## Gallus gallus XP_420593.1 lysosome membrane protein 2

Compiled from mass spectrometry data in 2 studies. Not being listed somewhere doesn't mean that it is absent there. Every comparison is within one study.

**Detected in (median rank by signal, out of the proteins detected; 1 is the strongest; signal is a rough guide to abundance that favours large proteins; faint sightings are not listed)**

* DF-1 cells (Gallus gallus with Infectious bursal disease virus) | rank 730 of 2900 (1 study)
* DF-1 cells | rank 730 of 2800 (1 study)
* upper beak epithelium | rank 630 of 1500 (1 study)
* egg tooth | rank 760 of 1400 (1 study)